# Riok2 (Serine/threonine-protein kinase RIO2), Rattus norvegicus

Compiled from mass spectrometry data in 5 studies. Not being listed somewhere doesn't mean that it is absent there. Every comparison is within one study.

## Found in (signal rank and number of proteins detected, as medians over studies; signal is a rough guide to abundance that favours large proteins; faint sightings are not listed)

INS-1E cells: no. 1800 of 10000 (1 study)
INS-1 cells: no. 1500 of 5000 (1 study)
heart primordium: no. 2000 of 7200 (1 study)
primitive heart tube: no. 2200 of 7100 (1 study)
cultured neuronal cells: no. 3700 of 6300 (1 study)

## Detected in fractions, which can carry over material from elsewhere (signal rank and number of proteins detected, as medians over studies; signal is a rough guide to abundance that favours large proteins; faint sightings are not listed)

INS-1E cells, cytoplasm: no. 810 of 6800 (1 study)

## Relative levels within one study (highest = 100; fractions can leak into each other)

fractions of INS-1E cells: cytoplasm 100, whole 29, nucleus 9, membranes 7

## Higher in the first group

Tbx18 transduction vs GFP transduction [neonatal rat ventricular myocytes in culture]: 1.4× (n=5)

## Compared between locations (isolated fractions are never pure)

cytoplasm vs total lysate [Rattus norvegicus INS-1E cells]: 2.7× higher (n=3)
membrane fraction vs total lysate [Rattus norvegicus INS-1E cells]: 5.2× lower (n=3)
nucleus vs total lysate [Rattus norvegicus INS-1E cells]: 3.5× lower (n=3)